LEMD2, LEM domain nuclear envelope protein 2 in Sus scrofa [A0A287ATT0]

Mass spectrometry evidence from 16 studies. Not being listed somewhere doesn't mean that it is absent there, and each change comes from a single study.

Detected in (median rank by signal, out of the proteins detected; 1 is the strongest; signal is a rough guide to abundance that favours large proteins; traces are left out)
* anterior pituitary cells; no. 880 of 6400 (1 study)
* granulosa cells; no. 670 of 3700 (2 studies, 440 to 900)
* stomach fundus; no. 1200 of 2400 (1 study)
* endometrium; no. 1800 of 5100 (1 study)
* longissimus dorsi muscle; no. 1800 of 5100 (1 study)
* lung; no. 1800 of 4600 (1 study)
* lung; no. 2200 of 6100 (1 study)
* breast; no. 1400 of 2200 (1 study)
* pituitary gland; no. 2500 of 6400 (1 study)
* pancreatic ductal organoids; no. 2900 of 8300 (1 study)
* artery; no. 1500 of 2100 (1 study)
* pancreas; no. 2600 of 6500 (2 studies, 2000 to 3300)
* lung lower lobe; no. 2000 of 3200 (1 study)
* right ventricle; no. 2700 of 5000 (1 study)
* jejunum; no. 2400 of 3500 (1 study)
* left atrium; no. 3000 of 5200 (1 study)
* left ventricle; no. 3100 of 5000 (1 study)
* right atrium; no. 3200 of 5200 (1 study)
* liver; no. 3600 of 5600 (1 study)